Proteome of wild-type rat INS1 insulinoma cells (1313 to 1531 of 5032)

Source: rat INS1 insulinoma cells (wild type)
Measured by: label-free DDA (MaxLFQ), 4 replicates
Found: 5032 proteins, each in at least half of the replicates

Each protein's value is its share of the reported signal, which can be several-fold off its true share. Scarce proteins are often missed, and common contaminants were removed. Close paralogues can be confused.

Rwdd1 (RWD domain-containing protein 1): 110 ppm; Smu1 (WD40 repeat-containing protein SMU1): 110 ppm; Sltm (SAFB-like transcription modulator): 100 ppm; Psmf1 (Proteasome inhibitor PI31 subunit): 100 ppm; Nxf1 (Nuclear RNA export factor 1): 100 ppm; Cpne1 (Copine-1): 100 ppm; Txndc12 (Thioredoxin domain-containing protein 12): 100 ppm; Gpsm1 (G-protein-signaling modulator 1): 100 ppm; Flot2 (Flotillin-2): 100 ppm; Actr1b (Beta-centractin): 100 ppm; Arl3 (ADP-ribosylation factor-like protein 3): 100 ppm; U2surp (U2 snRNP-associated SURP domain containing): 100 ppm; Auh (Methylglutaconyl-CoA hydratase, mitochondrial): 100 ppm; Alg2 (Alpha-1,3/1,6-mannosyltransferase ALG2): 100 ppm; Pcyt1a (Choline-phosphate cytidylyltransferase A): 100 ppm; Ddx41: 100 ppm; Aqr: 100 ppm; Prxl2a (Peroxiredoxin-like 2A): 100 ppm; Cpne3 (Copine 3): 100 ppm; Ylpm1 (YLP motif-containing protein 1): 100 ppm; Wdr5 (WD repeat-containing protein 5): 100 ppm; Zc3h15 (Zinc finger CCCH domain-containing protein 15): 100 ppm; Smc1b (Structural maintenance of chromosomes protein): 100 ppm; Anxa5 (Annexin A5): 100 ppm; Dtd1 (D-tyrosyl-tRNA(Tyr) deacylase): 100 ppm; Dnah11 (Dynein, axonemal, heavy chain 11): 100 ppm; Pym1 (PYM homolog 1, exon junction complex associated factor): 100 ppm; Snrnp40 (U5 small nuclear ribonucleoprotein 40 kDa protein): 100 ppm.
Ppm1b (Protein phosphatase 1B): 100 ppm; Brd4 (Bromodomain containing 4): 100 ppm; Nutf2 (Nuclear transport factor 2): 100 ppm; Pelo (Protein pelota homolog): 100 ppm; Nova2 (NOVA alternative splicing regulator 2): 100 ppm; Ppp2r2a (Serine/threonine-protein phosphatase 2A 55 kDa regulatory subunit B alpha isoform): 100 ppm; A0A0G2K9P4: 100 ppm; Gpt2 (alanine transaminase): 99 ppm; Stx1a (Syntaxin-1A): 99 ppm; Washc2c (WASH complex subunit 2C): 99 ppm; Xab2 (Pre-mRNA-splicing factor SYF1): 99 ppm; Fxr1 (FMR1 autosomal homolog 1): 99 ppm; Gtf2f1 (General transcription factor IIF subunit 1): 99 ppm; Gbf1 (Golgi brefeldin A resistant guanine nucleotide exchange factor 1): 99 ppm; Dus3l (tRNA-dihydrouridine(47) synthase [NAD(P)(+)]-like): 98 ppm; Rab3gap1 (Rab3 GTPase-activating protein catalytic subunit): 98 ppm; Cdk2 (Cyclin-dependent kinase 2): 98 ppm; Tspan7 (Tetraspanin): 98 ppm; Hspa12a (Heat shock 70 kDa protein 12A): 98 ppm; Cand2 (Cullin-associated NEDD8-dissociated protein 2): 98 ppm; Ahcyl1 (S-adenosylhomocysteine hydrolase-like protein 1): 97 ppm; Brix1 (Ribosome biogenesis protein BRX1 homolog): 97 ppm; Ipo4 (Importin 4): 97 ppm; Echdc1 (Ethylmalonyl-CoA decarboxylase): 97 ppm; Ppme1 (Protein phosphatase methylesterase 1): 97 ppm; Hmgcs1 (Hydroxymethylglutaryl-CoA synthase, cytoplasmic): 97 ppm; Isoc1 (Isochorismatase domain-containing protein 1): 97 ppm; Septin11 (Septin-11): 97 ppm.
Chmp4b (Charged multivesicular body protein 4B): 97 ppm; Fis1 (Mitochondrial fission 1 protein): 97 ppm; Birc5 (Baculoviral IAP repeat-containing protein 5): 96 ppm; Crk (Adapter molecule crk): 96 ppm; Ctnnbl1 (Beta-catenin-like protein 1): 96 ppm; Fkbp8 (Peptidyl-prolyl cis-trans isomerase FKBP8): 96 ppm; Drg1 (Developmentally-regulated GTP-binding protein 1): 96 ppm; Sdhb (Succinate dehydrogenase [ubiquinone] iron-sulfur subunit, mitochondrial): 95 ppm; Ppp6c (Serine/threonine-protein phosphatase 6 catalytic subunit): 95 ppm; Cltb (Clathrin light chain B): 95 ppm; Pdcd6 (Programmed cell death protein 6): 95 ppm; Dnajc11: 95 ppm; Dhx29 (ATP-dependent RNA helicase DHX29): 95 ppm; Tor1aip1 (Torsin-1A-interacting protein 1): 94 ppm; Pabpn1 (Polyadenylate-binding protein 2): 94 ppm; Cux1 (Homeobox protein cut-like 1): 94 ppm; Snrpd2 (Small nuclear ribonucleoprotein Sm D2): 94 ppm; Adprs (ADP-ribosylhydrolase ARH3): 94 ppm; Etl4 (Enhancer trap locus 4): 94 ppm; Snx1 (Sorting nexin-1): 94 ppm; Cope (Coatomer subunit epsilon): 94 ppm; Zranb2 (Zinc finger Ran-binding domain-containing protein 2): 94 ppm; Aldh1a1 (Aldehyde dehydrogenase 1A1): 94 ppm; Pfn2 (Profilin-2): 94 ppm; Srrm1 (Serine/arginine repetitive matrix protein 1): 93 ppm; Slc25a11 (Mitochondrial 2-oxoglutarate/malate carrier protein): 93 ppm; Mrps9: 93 ppm; Cit (Citron rho-interacting kinase): 93 ppm.
Gapvd1 (GTPase activating protein and VPS9 domains 1): 93 ppm; Nmt2 (Glycylpeptide N-tetradecanoyltransferase): 93 ppm; Celf1 (CUGBP Elav-like family member 1): 93 ppm; Kif21a (Kinesin-like protein): 92 ppm; Dock11 (Dedicator of cytokinesis 11): 92 ppm; Tmx3 (Protein disulfide-isomerase TMX3): 92 ppm; Rbm15 (RNA-binding protein 15): 92 ppm; Gmfb (Glia maturation factor beta): 92 ppm; Map1s (Microtubule-associated protein 1S): 92 ppm; Gdap1 (Ganglioside-induced differentiation-associated protein 1): 92 ppm; Prepl (Prolyl endopeptidase-like): 92 ppm; Atox1 (Copper transport protein ATOX1): 92 ppm; Chdh (Choline dehydrogenase, mitochondrial): 92 ppm; Ndufs8 (NADH dehydrogenase [ubiquinone] iron-sulfur protein 8, mitochondrial): 92 ppm; Hapln4 (Hyaluronan and proteoglycan link protein 4): 92 ppm; Tes (Testin): 92 ppm; Hagh (Hydroxyacylglutathione hydrolase, mitochondrial): 91 ppm; Ctdp1 (RNA polymerase II subunit A C-terminal domain phosphatase): 91 ppm; Txlna (Taxilin alpha): 91 ppm; Tmed9 (Transmembrane emp24 domain-containing protein 9): 91 ppm; Tjp1 (Tight junction protein ZO-1): 91 ppm; Cdc73 (Parafibromin): 91 ppm; Nob1 (RNA-binding protein NOB1): 91 ppm; Rab3c (Ras-related protein Rab-3C): 91 ppm; Tuba1a/Tuba3a (Tubulin alpha-1A chain): 91 ppm; Tsr1 (Pre-rRNA-processing protein TSR1 homolog): 91 ppm; Rab3b (Ras-related protein Rab-3B): 91 ppm; Cplx2 (Complexin-2): 91 ppm.
Eps15l1 (Epidermal growth factor receptor substrate 15-like 1): 90 ppm; Faah (Fatty-acid amide hydrolase 1): 90 ppm; Akap9 (A-kinase anchoring protein 9): 90 ppm; Rassf6 (Ras association domain-containing protein 6): 90 ppm; Srp72 (Signal recognition particle subunit SRP72): 90 ppm; Gstz1 (Maleylacetoacetate isomerase): 90 ppm; Pcm1 (Pericentriolar material 1): 90 ppm; Cyfip1 (Cytoplasmic FMR1-interacting protein): 89 ppm; Faf2 (FAS-associated factor 2): 89 ppm; Custos (Protein CUSTOS): 89 ppm; Hmox2 (Heme oxygenase 2): 89 ppm; Cyrib (Fam49b protein): 89 ppm; Anxa10 (Annexin A10): 89 ppm; Acot9 (Acyl-CoA thioesterase 9): 89 ppm; Mapre3 (Microtubule-associated protein RP/EB family member 3): 88 ppm; Esyt1 (Extended synaptotagmin-1): 88 ppm; Apmap (Adipocyte plasma membrane-associated protein): 88 ppm; Hbs1l (HBS1-like protein): 88 ppm; F11r (Junctional adhesion molecule A): 88 ppm; Syt7 (Synaptotagmin-7): 88 ppm; Ube4b (Ubiquitin conjugation factor E4): 88 ppm; Lad1 (Ladinin 1): 88 ppm; Gmds (GDP-mannose 4,6 dehydratase): 88 ppm; Erlin1 (Erlin-1): 88 ppm; Msi1 (RNA-binding protein Musashi homolog 1): 88 ppm; Necap1 (Adaptin ear-binding coat-associated protein 1): 87 ppm; Acsl5 (Long-chain-fatty-acid--CoA ligase 5): 87 ppm; Rrp12 (Ribosomal RNA processing 12): 87 ppm.
Nup210 (Nuclear pore membrane glycoprotein 210): 87 ppm; Ptpn1 (Tyrosine-protein phosphatase non-receptor type 1): 87 ppm; Ythdf3 (YTH domain-containing family protein): 87 ppm; Cmtr1 (Cap-specific mRNA (nucleoside-2'-O-)-methyltransferase 1): 87 ppm; Mlec (Malectin): 87 ppm; Riok2: 87 ppm; Stard10 (StAR-related lipid transfer domain containing 10): 87 ppm; Nup155 (Nuclear pore complex protein Nup155): 87 ppm; Capn2 (Calpain-2 catalytic subunit): 86 ppm; Capza2 (F-actin-capping protein subunit alpha-2): 86 ppm; Sec11a (Signal peptidase complex catalytic subunit SEC11A): 86 ppm; Arpc4: 86 ppm; Trip12 (E3 ubiquitin-protein ligase TRIP12): 86 ppm; Celf2 (CUGBP Elav-like family member 2): 86 ppm; Dlat (Dihydrolipoyllysine-residue acetyltransferase component of pyruvate dehydrogenase complex, mitochondrial): 86 ppm; Ppa2 (inorganic diphosphatase): 86 ppm; Cenpv (Centromere protein V): 86 ppm; Ptma (Prothymosin alpha): 86 ppm; Ndufb10 (NADH dehydrogenase [ubiquinone] 1 beta subcomplex subunit 10): 86 ppm; Syn1 (Synapsin-1): 86 ppm; Pes1 (Pescadillo homolog): 86 ppm; Snx12 (Sorting nexin 12): 86 ppm; Prp4k (Serine/threonine-protein kinase PRP4 homolog): 85 ppm; Prmt1 (Protein arginine N-methyltransferase 1): 85 ppm; Golga3 (Golgin A3): 85 ppm; Myo18a (Unconventional myosin-XVIIIa): 85 ppm; Ndufs4 (NADH dehydrogenase [ubiquinone] iron-sulfur protein 4, mitochondrial): 85 ppm; Sumo1 (Small ubiquitin-related modifier 1): 85 ppm.
Impact (Protein IMPACT): 85 ppm; Tmed4 (Transmembrane p24 trafficking protein 4): 85 ppm; Nup153 (Nuclear pore complex protein Nup153): 85 ppm; Lig3 (DNA ligase): 85 ppm; Napg (Gamma-soluble NSF attachment protein): 85 ppm; Fmr1 (Fragile X messenger ribonucleoprotein 1): 85 ppm; Fam234b (Protein FAM234B): 85 ppm; Rexo4 (RNA exonuclease 4): 85 ppm; Cmas (N-acylneuraminate cytidylyltransferase): 85 ppm; Vwa5a (von Willebrand factor A domain-containing protein 5A): 85 ppm; Hspa4l (Heat shock 70 kDa protein 4L): 85 ppm; Cnpy2 (Canopy FGF signaling regulator 2): 85 ppm; Lmo7 (LIM domain 7): 85 ppm; Plaa (Phospholipase A-2-activating protein): 84 ppm; Syt5 (Synaptotagmin-5): 84 ppm; Apool (MICOS complex subunit): 84 ppm; Tiprl (TIP41-like protein): 84 ppm; Decr1 (2,4-dienoyl-CoA reductase [(3E)-enoyl-CoA-producing], mitochondrial): 84 ppm; Sec13 (Protein SEC13 homolog): 84 ppm; Impdh1 (Inosine-5'-monophosphate dehydrogenase 1): 84 ppm; Ugp2 (UTP--glucose-1-phosphate uridylyltransferase): 84 ppm; Rtn4 (Reticulon-4): 83 ppm; Fahd1 (Oxaloacetate tautomerase FAHD1, mitochondrial): 83 ppm; Elp1 (Elongator complex protein 1): 83 ppm; Nucb1 (Nucleobindin-1): 83 ppm; Stim1 (Stromal interaction molecule 1): 83 ppm; Ankhd1: 83 ppm; Mre11 (Double-strand break repair protein MRE11): 83 ppm.
Cul2 (Cullin 2): 83 ppm; Ak1 (Adenylate kinase isoenzyme 1): 83 ppm; Cpsf2 (Cleavage and polyadenylation specificity factor subunit 2): 82 ppm; Kif23 (Kinesin-like protein): 82 ppm; Rnmt (mRNA cap guanine-N(7) methyltransferase): 82 ppm; Ube2z (Ubiquitin-conjugating enzyme E2 Z): 82 ppm; Srcap (Snf2-related CREBBP activator protein): 82 ppm; Fbxo2: 82 ppm; Eif1 (Eukaryotic translation initiation factor 1): 82 ppm; Zfp638 (Zinc finger protein 638): 82 ppm; Ccs (Copper chaperone for superoxide dismutase): 82 ppm; Naa10 (N-terminal amino-acid N(alpha)-acetyltransferase NatA): 82 ppm; Sumo3 (Small ubiquitin-related modifier 3): 81 ppm; Urod (Uroporphyrinogen decarboxylase): 81 ppm; Tsfm (Elongation factor Ts, mitochondrial): 81 ppm; Sdf2 (Stromal cell derived factor 2): 81 ppm; Pdxdc1 (Pyridoxal-dependent decarboxylase domain-containing protein 1): 81 ppm; Tcof1 (Treacle ribosome biogenesis factor 1): 81 ppm; Arhgef7 (Rho guanine nucleotide exchange factor 7): 81 ppm; Vps4a (Vacuolar protein sorting-associated protein 4A): 81 ppm; Cnpy3 (Protein canopy homolog 3): 80 ppm; Ctsa: 80 ppm; Kras (GTPase KRas): 80 ppm.